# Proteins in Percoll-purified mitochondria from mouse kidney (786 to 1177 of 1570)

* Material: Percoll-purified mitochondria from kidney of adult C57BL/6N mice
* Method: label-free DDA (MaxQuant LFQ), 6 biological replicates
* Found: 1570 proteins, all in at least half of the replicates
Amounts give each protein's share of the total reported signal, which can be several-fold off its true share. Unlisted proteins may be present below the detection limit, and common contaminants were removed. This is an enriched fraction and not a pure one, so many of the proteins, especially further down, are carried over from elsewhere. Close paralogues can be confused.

Uqcc5 [Q8C1Q6]: 44 ppm, annotated in: mitochondrion; Mrps2 [Q924T2]: 43 ppm, annotated in: mitochondrion; Faf2 [Q3TDN2]: 43 ppm, annotated in: cytoplasm and lipid droplet; Chil3 [O35744]: 43 ppm, annotated in: secreted and rough endoplasmic reticulum lumen; Lias [Q99M04]: 43 ppm, annotated in: mitochondrion; Myo6 [Q64331]: 43 ppm, annotated in: Golgi and nucleus; Vcp [Q01853]: 43 ppm, annotated in: cytoplasm and cytosol; Isca1 [Q9D924]: 43 ppm, annotated in: mitochondrion; Ndufaf5 [A2APY7]: 43 ppm, annotated in: mitochondrion; Ndufaf6 [A2AIL4]: 42 ppm, annotated in: mitochondrion.
Mocs1 [Q5RKZ7]: 42 ppm; Mrps17 [Q9CQE3]: 42 ppm, annotated in: mitochondrion; Bsg [P18572]: 42 ppm, annotated in: cell membrane and photoreceptor inner segment; Mrpl32 [Q9DCI9]: 42 ppm, annotated in: mitochondrion; Sccpdh [Q8R127]: 42 ppm; Ogdhl [B2RXT3]: 42 ppm; Mrpl55 [Q9CZ83]: 41 ppm, annotated in: mitochondrion; Mrps21 [P58059]: 41 ppm, annotated in: mitochondrion; Guf1 [Q8C3X4]: 41 ppm, annotated in: mitochondrion; Anpep [P97449]: 41 ppm, annotated in: cell membrane.
Rexo2 [Q9D8S4]: 40 ppm, annotated in: mitochondrion and cytoplasm; Mrps18b [Q99N84]: 40 ppm, annotated in: mitochondrion; Timm23 [Q9WTQ8]: 40 ppm, annotated in: mitochondrion; Acot4 [Q8BWN8]: 40 ppm, annotated in: peroxisome; Ndufaf3 [Q9JKL4]: 40 ppm, annotated in: nucleus and mitochondrion; Apoe [P08226]: 40 ppm, annotated in: secreted and extracellular space; Slc25a23 [Q6GQS1]: 40 ppm, annotated in: mitochondrion; Diablo [Q9JIQ3]: 40 ppm, annotated in: mitochondrion and cytoplasm; Tmem65 [Q4VAE3]: 40 ppm, annotated in: cell membrane and mitochondrion; Q91V76 (Ester hydrolase C11orf54 homolog): 40 ppm, annotated in: nucleus and cytoplasm.
Mrpl27 [Q99N92]: 39 ppm, annotated in: mitochondrion; Nt5c3a [Q9D020]: 39 ppm, annotated in: cytoplasm; Phyh [O35386]: 39 ppm, annotated in: peroxisome; Ap1b1 [O35643]: 39 ppm, annotated in: cytoplasmic vesicle and clathrin-coated vesicle membrane; Dmac2l [Q9CRA7]: 39 ppm, annotated in: mitochondrion; Retn [Q99P87]: 39 ppm, annotated in: secreted; Nomo1 [Q6GQT9]: 39 ppm, annotated in: endoplasmic reticulum; Dync1h1 [Q9JHU4]: 39 ppm, annotated in: cytoplasm and cytoskeleton; Tamm41 [Q3TUH1]: 39 ppm, annotated in: mitochondrion; Mrpl4 [Q9DCU6]: 38 ppm, annotated in: mitochondrion.
Atox1 [O08997]: 38 ppm; Rab6a [P35279]: 38 ppm, annotated in: Golgi and cytoplasmic vesicle; Mrps10 [Q80ZK0]: 38 ppm, annotated in: mitochondrion; Rps27a/Uba52/Ubb/… [P62983]: 38 ppm, annotated in: cytoplasm and nucleus; Itsn2 [Q9Z0R6]: 37 ppm, annotated in: cytoplasm; Atpaf2 [Q91YY4]: 37 ppm, annotated in: mitochondrion; Timmdc1 [Q8BUY5]: 37 ppm, annotated in: mitochondrion; Ptpmt1 [Q66GT5]: 37 ppm, annotated in: mitochondrion; Cmpk1 [Q9DBP5]: 37 ppm, annotated in: nucleus and cytoplasm; Micu1 [Q8VCX5]: 37 ppm, annotated in: mitochondrion.
Tmem177 [Q8BPE4]: 37 ppm, annotated in: mitochondrion; Stmp1 [P0DP99]: 37 ppm, annotated in: mitochondrion; Pdp1 [Q3UV70]: 37 ppm, annotated in: mitochondrion; Cmc2 [Q8K199]: 37 ppm, annotated in: mitochondrion; Dnajc19 [Q9CQV7]: 37 ppm, annotated in: mitochondrion; Akap1 [O08715]: 36 ppm, annotated in: mitochondrion and endoplasmic reticulum; Mfn1 [Q811U4]: 36 ppm, annotated in: mitochondrion; Chchd4 [Q8VEA4]: 36 ppm, annotated in: mitochondrion; Hdhd2 [Q3UGR5]: 36 ppm; Gm4952 [Q5FW57]: 36 ppm, annotated in: mitochondrion.
Coq8b [Q566J8]: 36 ppm, annotated in: mitochondrion and cytoplasm; Flad1 [Q8R123]: 36 ppm, annotated in: cytoplasm; Rhoa [Q9QUI0]: 36 ppm, annotated in: cell membrane and cytoplasm; Gusb [P12265]: 36 ppm, annotated in: lysosome and endoplasmic reticulum; Pgrmc1 [O55022]: 36 ppm, annotated in: microsome membrane and endoplasmic reticulum; Atp6v0d1 [P51863]: 36 ppm, annotated in: membrane and lysosome; Rab5b [P61021]: 35 ppm, annotated in: cell membrane and early endosome membrane; Acyp2 [P56375]: 35 ppm; Slc3a2 [P10852]: 35 ppm, annotated in: apical cell membrane and cell membrane; Mrpl3 [Q99N95]: 35 ppm, annotated in: mitochondrion.
Smim12 [Q78RX3]: 35 ppm, annotated in: membrane; Cdc42 [P60766]: 35 ppm, annotated in: cell membrane and midbody; Lrrc59 [Q922Q8]: 35 ppm, annotated in: microsome membrane and endoplasmic reticulum; Mrps24 [Q9CQV5]: 34 ppm, annotated in: mitochondrion; Pah [P16331]: 34 ppm; Rpl7 [P14148]: 34 ppm, annotated in: cytoplasm; Grn [P28798]: 34 ppm, annotated in: secreted and lysosome; Coq10a [A0A1W2P7G5]: 34 ppm; Qrsl1 [Q9CZN8]: 34 ppm, annotated in: mitochondrion; Hsp90aa1 [P07901]: 34 ppm, annotated in: nucleus and cytoplasm.
Uqcc3 [Q8K2T4]: 34 ppm, annotated in: mitochondrion; Rplp2 [P99027]: 34 ppm; Nucb1 [Q02819]: 33 ppm, annotated in: Golgi and cytoplasm; Mtfr1l [Q9CWE0]: 33 ppm, annotated in: mitochondrion; Acly [Q91V92]: 33 ppm, annotated in: cytoplasm and cytosol; Htatip2 [Q9Z2G9]: 33 ppm, annotated in: cytoplasm; Gns [Q8BFR4]: 33 ppm, annotated in: lysosome; Rdx [P26043]: 33 ppm, annotated in: cell membrane and cytoplasm; Neu1 [O35657]: 33 ppm, annotated in: lysosome and cell membrane; Lyrm7 [Q9DA03]: 33 ppm, annotated in: mitochondrion.
Lyrm2 [Q8R033]: 33 ppm, annotated in: mitochondrion; Dhrs7b [Q99J47]: 33 ppm, annotated in: endoplasmic reticulum; mt-Nd3 [P03899]: 32 ppm, annotated in: mitochondrion; Nudt12 [Q9DCN1]: 32 ppm, annotated in: cytoplasm and peroxisome; Ywhae [P62259]: 32 ppm, annotated in: nucleus and cytoplasm; Txndc5 [Q91W90]: 32 ppm, annotated in: endoplasmic reticulum; Mtif3 [Q9CZD5]: 32 ppm, annotated in: mitochondrion; Pet100 [P0DJE0]: 32 ppm, annotated in: membrane and mitochondrion; Rac1 [P63001]: 32 ppm, annotated in: cell membrane and melanosome; Aldh1l1 [Q8R0Y6]: 32 ppm, annotated in: cytoplasm and cytosol.
Tefm [Q5SSK3]: 32 ppm, annotated in: mitochondrion; Uqcc1 [Q9CWU6]: 32 ppm, annotated in: mitochondrion and cytoplasmic vesicle; Ugt2b17 [P17717]: 32 ppm, annotated in: endoplasmic reticulum; Trnt1 [Q8K1J6]: 32 ppm, annotated in: mitochondrion and cytoplasm; Atp6v1f [Q9D1K2]: 31 ppm, annotated in: cytoplasmic vesicle and secretory vesicle; Selenoo [Q9DBC0]: 31 ppm, annotated in: mitochondrion; Myo19 [Q5SV80]: 31 ppm, annotated in: mitochondrion and cytoplasm; Etfrf1 [Q91V16]: 31 ppm, annotated in: mitochondrion; Rab35 [Q6PHN9]: 31 ppm, annotated in: cell membrane and membrane; Timm10b [Q9WV96]: 31 ppm, annotated in: mitochondrion.
Tmem143 [Q8VD26]: 31 ppm, annotated in: membrane; Mrps14 [Q9CR88]: 31 ppm, annotated in: mitochondrion; Rpl6 [P47911]: 31 ppm, annotated in: cytoplasm and cytosol; Ociad2 [Q9D8W7]: 31 ppm, annotated in: endosome and mitochondrion; Nars2 [Q8BGV0]: 31 ppm, annotated in: mitochondrion; H4c1 [P62806]: 31 ppm, annotated in: nucleus and chromosome; Trmu [Q9DAT5]: 31 ppm, annotated in: mitochondrion; Ttr [P07309]: 31 ppm, annotated in: secreted; Tmt1a [Q8C6B0]: 30 ppm; Gars1 [Q9CZD3]: 30 ppm, annotated in: cytoplasm and mitochondrion.
Hsd3b3/Hsd3b6 [P26150]: 30 ppm, annotated in: endoplasmic reticulum and mitochondrion; Pycr2 [Q922Q4]: 30 ppm, annotated in: cytoplasm and mitochondrion; Lamtor5 [Q9D1L9]: 30 ppm, annotated in: lysosome and cytoplasm; Mrpl23 [O35972]: 30 ppm, annotated in: mitochondrion; Rpl3 [P27659]: 30 ppm, annotated in: nucleus and nucleolus; Kars1 [Q99MN1]: 29 ppm, annotated in: cytoplasm and cytosol; Erp29 [P57759]: 29 ppm, annotated in: endoplasmic reticulum and melanosome; Gaa [P70699]: 29 ppm, annotated in: lysosome; Ddt [O35215]: 29 ppm, annotated in: cytoplasm; Ndrg1 [Q62433]: 29 ppm, annotated in: cytoplasm and cytosol.
Trabd [Q99JY4]: 29 ppm; Ctsl [P06797]: 29 ppm, annotated in: lysosome and apical cell membrane; Slc25a16 [Q8C0K5]: 29 ppm, annotated in: mitochondrion; Rplp0 [P14869]: 29 ppm, annotated in: nucleus and cytoplasm; Esd [Q9R0P3]: 28 ppm, annotated in: cytoplasm and cytoplasmic vesicle; Mrpl43 [Q99N89]: 28 ppm, annotated in: mitochondrion; Mrpl18 [Q9CQL5]: 28 ppm, annotated in: mitochondrion; Hsdl1 [Q8BTX9]: 28 ppm, annotated in: mitochondrion; Pdpr [Q7TSQ8]: 28 ppm, annotated in: mitochondrion; Mgst1 [Q91VS7]: 27 ppm, annotated in: endoplasmic reticulum and mitochondrion.
Gng12 [Q9DAS9]: 27 ppm, annotated in: cell membrane; Foxred1 [Q3TQB2]: 27 ppm, annotated in: mitochondrion; B2m [P01887]: 27 ppm, annotated in: secreted; Mrpl14 [Q9D1I6]: 27 ppm, annotated in: mitochondrion; Tmt1b [Q9DD20]: 27 ppm, annotated in: endoplasmic reticulum and lipid droplet; Aga [Q64191]: 27 ppm, annotated in: lysosome; Pcmt1 [P23506]: 27 ppm, annotated in: cytoplasm and cytosol; Mrps33 [Q9D2R8]: 27 ppm, annotated in: mitochondrion; Lonp2 [Q9DBN5]: 27 ppm, annotated in: peroxisome; Gnai2 [P08752]: 27 ppm, annotated in: cytoplasm and cytoskeleton.
Dnpep [Q9Z2W0]: 27 ppm, annotated in: cytoplasm; Decr2 [Q9WV68]: 27 ppm, annotated in: peroxisome; Serpinh1 [P19324]: 27 ppm, annotated in: endoplasmic reticulum; Slc25a36 [Q922G0]: 27 ppm, annotated in: mitochondrion; Klhdc7a [A2APT9]: 27 ppm, annotated in: membrane; Mars2 [Q499X9]: 27 ppm, annotated in: mitochondrion; Prdx2 [Q61171]: 27 ppm, annotated in: cytoplasm; Rab8a [P55258]: 26 ppm, annotated in: cell membrane and Golgi; Parl [Q5XJY4]: 26 ppm, annotated in: mitochondrion and nucleus; Rnaset2b/Rnaset2a [C0HKG6]: 26 ppm, annotated in: secreted and lysosome.
Mrpl21 [Q9D1N9]: 26 ppm, annotated in: mitochondrion; Faah [O08914]: 26 ppm, annotated in: endoplasmic reticulum and Golgi; Fundc2 [Q9D6K8]: 26 ppm, annotated in: mitochondrion and nucleus; Adck5 [Q80V03]: 26 ppm, annotated in: membrane; Mtdh [Q80WJ7]: 26 ppm, annotated in: endoplasmic reticulum and nucleus; Pex14 [Q9R0A0]: 25 ppm, annotated in: peroxisome; Pptc7 [Q6NVE9]: 25 ppm, annotated in: mitochondrion; Triap1 [Q9D8Z2]: 25 ppm, annotated in: mitochondrion; Atp6v1d [P57746]: 25 ppm, annotated in: membrane and cytoplasmic vesicle; Mff [Q6PCP5]: 25 ppm, annotated in: mitochondrion and peroxisome.
Coq10b [Q3THF9]: 24 ppm, annotated in: mitochondrion; Sult1d1 [Q3UZZ6]: 24 ppm, annotated in: cytoplasm; Galc [P54818]: 24 ppm, annotated in: lysosome; Fastkd2 [Q922E6]: 24 ppm, annotated in: mitochondrion; Slc34a1 [Q60825]: 24 ppm, annotated in: apical cell membrane and cell membrane; Card19 [Q9D1I2]: 24 ppm, annotated in: endoplasmic reticulum and mitochondrion; Rpl17 [Q9CPR4]: 24 ppm, annotated in: cytoplasm; Kgd4 [Q9CQX8]: 24 ppm, annotated in: mitochondrion; Thnsl1 [Q8BH55]: 24 ppm; Stt3a [P46978]: 24 ppm, annotated in: endoplasmic reticulum.
Mrpl57 [Q9CQF8]: 24 ppm, annotated in: mitochondrion; Aadac [Q99PG0]: 24 ppm, annotated in: endoplasmic reticulum and microsome membrane; Tecr [Q9CY27]: 23 ppm, annotated in: endoplasmic reticulum; Apmap [Q9D7N9]: 23 ppm, annotated in: membrane; Ncln [Q8VCM8]: 23 ppm, annotated in: endoplasmic reticulum; Gpx3 [P46412]: 23 ppm, annotated in: secreted; Acot8 [P58137]: 23 ppm, annotated in: peroxisome; Slc25a25 [A2ASZ8]: 23 ppm, annotated in: mitochondrion; Nudt2 [P56380]: 23 ppm; Gc [P21614]: 23 ppm, annotated in: secreted.
Fabp4 [P04117]: 23 ppm, annotated in: cytoplasm and nucleus; Rab24 [P35290]: 23 ppm, annotated in: cytoplasm and cytosol; Mrps18a [Q99N85]: 23 ppm, annotated in: mitochondrion; Glrx2 [Q923X4]: 23 ppm, annotated in: mitochondrion and nucleus; Mtpap [Q9D0D3]: 23 ppm, annotated in: cytoplasm and mitochondrion; Pars2 [Q8CFI5]: 22 ppm, annotated in: mitochondrion; Tmed2 [Q9R0Q3]: 22 ppm, annotated in: cytoplasmic vesicle membrane and cytoplasmic vesicle; Pyurf [Q9D1C3]: 22 ppm, annotated in: mitochondrion; Coa6 [Q8BGD8]: 22 ppm, annotated in: mitochondrion; Erp44 [Q9D1Q6]: 22 ppm, annotated in: endoplasmic reticulum.
Gsta2 [P10648]: 22 ppm; Dcakd [Q8BHC4]: 22 ppm; Fah [P35505]: 22 ppm; Gpd1l [Q3ULJ0]: 22 ppm, annotated in: cytoplasm; Tmed4 [Q8R1V4]: 22 ppm, annotated in: endoplasmic reticulum; Higd2a [Q9CQJ1]: 22 ppm, annotated in: mitochondrion; Erlin2 [Q8BFZ9]: 22 ppm, annotated in: endoplasmic reticulum; Plbd2 [Q3TCN2]: 22 ppm, annotated in: lysosome; Micu3 [Q9CTY5]: 21 ppm, annotated in: mitochondrion; Prcp [Q7TMR0]: 21 ppm, annotated in: lysosome.
Sdhaf4 [Q8BTE0]: 21 ppm, annotated in: mitochondrion; Tstd3 [Q9D0B5]: 21 ppm; Slc25a46 [Q9CQS4]: 21 ppm, annotated in: mitochondrion; Rpl4 [Q9D8E6]: 21 ppm, annotated in: cytoplasm; Atp6v0a4 [Q920R6]: 21 ppm, annotated in: apical cell membrane and basolateral cell membrane; Ssr4 [Q62186]: 21 ppm, annotated in: endoplasmic reticulum; Mup20 [Q5FW60]: 21 ppm, annotated in: secreted; Arl8b [Q9CQW2]: 21 ppm, annotated in: late endosome membrane and lysosome; Tmed10 [Q9D1D4]: 21 ppm, annotated in: endoplasmic reticulum and Golgi; TCAIM [Q66JZ4]: 20 ppm, annotated in: mitochondrion.
Smim8 [Q9CQQ0]: 20 ppm, annotated in: membrane; Mrpl34 [Q99N91]: 20 ppm, annotated in: mitochondrion; Rps9 [Q6ZWN5]: 20 ppm, annotated in: cytoplasm and nucleus; Gdi2 [Q61598]: 20 ppm, annotated in: cytoplasm and membrane; Rpl26 [P61255]: 20 ppm, annotated in: cytoplasm; Prxl2b [Q9DB60]: 20 ppm, annotated in: cytoplasm and cytosol; Trub2 [Q91WG3]: 20 ppm, annotated in: mitochondrion; Mfsd1 [Q9DC37]: 20 ppm, annotated in: lysosome; Rala [P63321]: 20 ppm, annotated in: cell membrane and cleavage furrow; Cd63 [P41731]: 20 ppm, annotated in: cell membrane and lysosome.
Agpat5 [Q9D1E8]: 20 ppm, annotated in: endoplasmic reticulum and nucleus; Prorp [Q8JZY4]: 20 ppm, annotated in: mitochondrion; Ttc19 [Q8CC21]: 20 ppm, annotated in: mitochondrion; Asl [Q91YI0]: 20 ppm; Calu [O35887]: 20 ppm, annotated in: endoplasmic reticulum and Golgi; Prdx6 [O08709]: 20 ppm, annotated in: cytoplasm and lysosome; Sdhaf1 [Q3U276]: 20 ppm, annotated in: mitochondrion; Mrpl20 [Q9CQL4]: 20 ppm, annotated in: mitochondrion; Ugt1a2 [P70691]: 20 ppm, annotated in: microsome and endoplasmic reticulum; Igkc [P01837]: 20 ppm.
Mrps11 [Q9DCA2]: 19 ppm, annotated in: mitochondrion; Slc25a24 [Q8BMD8]: 19 ppm, annotated in: mitochondrion; Pcbp1 [P60335]: 19 ppm, annotated in: nucleus and cytoplasm; Pdzk1ip1 [Q9CQH0]: 19 ppm, annotated in: apical cell membrane; Slc3a1 [Q91WV7]: 19 ppm, annotated in: cell membrane and apical cell membrane; Pebp1 [P70296]: 19 ppm, annotated in: cytoplasm; Ccdc127 [Q3TC33]: 19 ppm; Scarb2 [O35114]: 19 ppm, annotated in: lysosome; Hint1 [P70349]: 19 ppm, annotated in: cytoplasm and nucleus; Rpl13 [P47963]: 19 ppm, annotated in: cytoplasm.
Oma1 [Q9D8H7]: 19 ppm, annotated in: mitochondrion; Rpl7a [P12970]: 19 ppm, annotated in: cytoplasm; Ctbs [Q8R242]: 19 ppm, annotated in: lysosome; Fdx2 [Q9CPW2]: 19 ppm, annotated in: mitochondrion; Npepps [Q11011]: 19 ppm, annotated in: cytoplasm and cytosol; Mrps18c [Q8R2L5]: 19 ppm, annotated in: mitochondrion; Rpl10a [P53026]: 19 ppm, annotated in: cytoplasm; Anxa5 [P48036]: 19 ppm; Hsd17b12 [O70503]: 19 ppm, annotated in: endoplasmic reticulum; Pcbd1 [P61458]: 19 ppm, annotated in: cytoplasm and nucleus.
Pter [Q60866]: 18 ppm, annotated in: cytoplasm and cytosol; Slc5a2 [Q923I7]: 18 ppm, annotated in: apical cell membrane; Lman1 [Q9D0F3]: 18 ppm, annotated in: endoplasmic reticulum and Golgi; Oxld1 [Q9CR10]: 18 ppm; Cox19 [Q8K0C8]: 18 ppm, annotated in: cytoplasm and cytosol; Smim26 [Q3V460]: 18 ppm; Pgam5 [Q8BX10]: 18 ppm, annotated in: mitochondrion; Mthfsl [L7N466]: 18 ppm; Clta [B1AWE0]: 18 ppm; Tcirg1 [Q9JHF5]: 18 ppm.
Gramd1b [Q80TI0]: 18 ppm, annotated in: endoplasmic reticulum and cell membrane; Tf [Q921I1]: 18 ppm, annotated in: secreted; Rpl12 [P35979]: 18 ppm, annotated in: cytoplasm; Mtrf1l [Q8BJU9]: 18 ppm, annotated in: mitochondrion; Rtn4 [Q99P72]: 18 ppm, annotated in: endoplasmic reticulum and cell membrane; Lamtor1 [Q9CQ22]: 18 ppm, annotated in: lysosome and late endosome membrane; Pgam1 [Q9DBJ1]: 18 ppm; Ap2b1 [Q9DBG3]: 18 ppm, annotated in: cell membrane and membrane; Snap29 [Q9ERB0]: 17 ppm, annotated in: cytoplasm and Golgi; Pxmp4 [Q9JJW0]: 17 ppm, annotated in: peroxisome.
Slc67a1 [Q78KK3]: 17 ppm, annotated in: apical cell membrane; Gsta3 [P30115]: 17 ppm, annotated in: cytoplasm; Mterf2 [Q8BKY8]: 17 ppm, annotated in: mitochondrion; Rab21 [P35282]: 17 ppm, annotated in: endoplasmic reticulum and Golgi; Tkfc [Q8VC30]: 17 ppm; Ap2a1 [P17426]: 17 ppm, annotated in: cell membrane and membrane; Abhd10 [Q6PE15]: 17 ppm, annotated in: mitochondrion; Sacm1l [Q9EP69]: 17 ppm, annotated in: endoplasmic reticulum and Golgi; Mrs2 [Q5NCE8]: 17 ppm, annotated in: mitochondrion; Slc4a4 [E9Q8N8]: 17 ppm.
Cebpzos [Q8BTE5]: 17 ppm, annotated in: mitochondrion; Abhd16a [Q9Z1Q2]: 17 ppm, annotated in: membrane; Smim20 [D3Z7Q2]: 16 ppm, annotated in: mitochondrion and secreted; Uqcc6 [Q8BTC1]: 16 ppm, annotated in: mitochondrion; Lman2 [Q9DBH5]: 16 ppm, annotated in: Golgi; Mrps12 [O35680]: 16 ppm, annotated in: mitochondrion; Chchd7 [Q8K2Q5]: 16 ppm, annotated in: mitochondrion; Vamp8 [O70404]: 16 ppm, annotated in: lysosome and late endosome membrane; Marchf5 [Q3KNM2]: 16 ppm, annotated in: mitochondrion and endoplasmic reticulum; Dnajb11 [Q99KV1]: 16 ppm, annotated in: endoplasmic reticulum.
Rpl19 [P84099]: 16 ppm, annotated in: cytoplasm; Pxmp2 [P42925]: 16 ppm, annotated in: peroxisome; Rpl8 [P62918]: 16 ppm, annotated in: cytoplasm; Snx3 [O70492]: 16 ppm, annotated in: early endosome and cytoplasmic vesicle; Aqp1 [Q02013]: 16 ppm, annotated in: cell membrane; Mtg1 [Q8R2R6]: 16 ppm, annotated in: mitochondrion; Rdh16f2 [Q8K3M1]: 16 ppm; Cnpy2 [Q9QXT0]: 16 ppm, annotated in: endoplasmic reticulum; Pm20d1 [Q8C165]: 15 ppm, annotated in: secreted; Mrpl42 [Q9CPV3]: 15 ppm, annotated in: mitochondrion.
Rpl31 [P62900]: 15 ppm, annotated in: cytoplasm; Dnajc28 [Q8VCE1]: 15 ppm; Ahsg [P29699]: 15 ppm, annotated in: secreted; Cryl1 [Q99KP3]: 15 ppm, annotated in: cytoplasm; Q9CRC3 (UPF0235 protein C15orf40 homolog): 15 ppm; Akr1c21 [Q91WR5]: 15 ppm, annotated in: cytoplasm; Alpl [P09242]: 15 ppm, annotated in: cell membrane and extracellular vesicle membrane; Tpm1 [F8WID5]: 15 ppm; Pnpo [Q91XF0]: 15 ppm; Hddc2 [Q3SXD3]: 15 ppm.
Hkdc1 [Q91W97]: 15 ppm, annotated in: cytoplasm and mitochondrion; Reep5 [Q60870]: 15 ppm, annotated in: endoplasmic reticulum and sarcoplasmic reticulum membrane; Aco1 [P28271]: 15 ppm, annotated in: cytoplasm and cytosol; Fuca1 [Q99LJ1]: 15 ppm, annotated in: lysosome; 2310061I04Rik [B8JJ69]: 14 ppm; Rps27l [Q6ZWY3]: 14 ppm; Pdf [S4R2K0]: 14 ppm, annotated in: mitochondrion; Slc16a7 [O70451]: 14 ppm, annotated in: cell membrane and cytoplasm; Ehd1 [Q9WVK4]: 14 ppm, annotated in: recycling endosome membrane and early endosome membrane; Gatc [Q8CBY0]: 14 ppm, annotated in: mitochondrion.
Plgrkt [Q9D3P8]: 14 ppm, annotated in: cell membrane; Myl12b [Q3THE2]: 14 ppm; Cd36 [Q08857]: 14 ppm, annotated in: cell membrane and apical cell membrane; Alkbh7 [Q9D6Z0]: 14 ppm, annotated in: mitochondrion; Nqo1 [Q64669]: 14 ppm, annotated in: cytoplasm and cytosol; Ap2m1 [P84091]: 14 ppm, annotated in: cell membrane and membrane; Gm56451 [A0A338P6I9]: 14 ppm; Naglu [O88325]: 14 ppm; Enpep [P16406]: 14 ppm, annotated in: cell membrane; Anxa7 [Q07076]: 14 ppm.
Mep1a [P28825]: 14 ppm, annotated in: membrane; Mtx3 [D3YTP3]: 14 ppm; Rpl18 [P35980]: 14 ppm, annotated in: cytoplasm and cytosol; Ado [Q6PDY2]: 14 ppm; Miox [Q9QXN5]: 14 ppm, annotated in: cytoplasm; Sec61a1 [P61620]: 14 ppm, annotated in: endoplasmic reticulum; Mrpl33 [Q9CQP0]: 13 ppm, annotated in: mitochondrion; Fmc1 [Q9CR13]: 13 ppm, annotated in: mitochondrion; Guk1 [Q64520]: 13 ppm, annotated in: photoreceptor inner segment and cytoplasm; Picalm [Q7M6Y3]: 13 ppm, annotated in: cell membrane and membrane.
Umod [Q91X17]: 13 ppm, annotated in: secreted and apical cell membrane; Nif3l1 [Q9EQ80]: 13 ppm, annotated in: cytoplasm and nucleus; Angel2 [Q8K1C0]: 13 ppm; Rpl23a [P62751]: 13 ppm, annotated in: cytoplasm and nucleus; Ahcy [P50247]: 13 ppm, annotated in: cytoplasm and melanosome; Hacd2 [Q9D3B1]: 13 ppm, annotated in: endoplasmic reticulum; Stx7 [O70439]: 13 ppm, annotated in: early endosome membrane; Ugt3a1 [Q3UP75]: 13 ppm, annotated in: membrane; Vim [P20152]: 13 ppm, annotated in: cytoplasm and cytoskeleton; Snd1 [Q78PY7]: 13 ppm, annotated in: cytoplasm and nucleus.
Aldh1l2 [Q8K009]: 13 ppm, annotated in: mitochondrion; Apoc3 [P33622]: 13 ppm, annotated in: secreted; Mettl15 [Q9DCL4]: 13 ppm, annotated in: mitochondrion; Elac2 [Q80Y81]: 13 ppm, annotated in: mitochondrion and nucleus; Mul1 [Q8VCM5]: 13 ppm, annotated in: mitochondrion and peroxisome; Slc37a4 [A0A1L1SUI3]: 13 ppm; Slc35a3 [E9Q3V2]: 13 ppm; Exog [Q8C163]: 13 ppm, annotated in: mitochondrion; Cst3 [P21460]: 13 ppm, annotated in: secreted; Ckap4 [Q8BMK4]: 12 ppm, annotated in: endoplasmic reticulum and cell membrane.
Fmo2 [Q8K2I3]: 12 ppm, annotated in: microsome membrane and endoplasmic reticulum; Tmem141 [A2AJB2]: 12 ppm, annotated in: membrane; Cisd2 [Q9CQB5]: 12 ppm, annotated in: endoplasmic reticulum and mitochondrion; Cyp51a1 [Q8K0C4]: 12 ppm, annotated in: endoplasmic reticulum and microsome membrane; Ssr1 [Q9CY50]: 12 ppm, annotated in: endoplasmic reticulum; Ncbp2as2 [A0A0J9YTR2]: 12 ppm; Q91WE4 (UPF0729 protein C18orf32 homolog): 12 ppm, annotated in: endoplasmic reticulum and lipid droplet; Abca3 [Q8R420]: 12 ppm, annotated in: endosome and multivesicular body membrane; Nudt9 [Q8BVU5]: 12 ppm, annotated in: mitochondrion; Igfbp7 [Q61581]: 12 ppm, annotated in: secreted.
Rps18 [P62270]: 12 ppm, annotated in: cytoplasm; Nsun4 [Q9CZ57]: 12 ppm, annotated in: mitochondrion; Rpl28 [P41105]: 12 ppm, annotated in: cytoplasm; Paics [Q9DCL9]: 12 ppm; H1-2 [P15864]: 12 ppm, annotated in: nucleus and chromosome; Cyp2d26 [Q8CIM7]: 12 ppm, annotated in: endoplasmic reticulum and microsome membrane; Dpep1 [P31428]: 12 ppm, annotated in: apical cell membrane and cell projection; Dhx30 [Q99PU8]: 12 ppm, annotated in: cytoplasm and mitochondrion; Nudt6 [Q8CH40]: 12 ppm, annotated in: cytoplasm and nucleus; Mia3 [Q8BI84]: 12 ppm, annotated in: endoplasmic reticulum.
Lipt1 [Q8VCM4]: 12 ppm, annotated in: mitochondrion; Chmp4b [Q9D8B3]: 12 ppm, annotated in: cytoplasm and cytosol.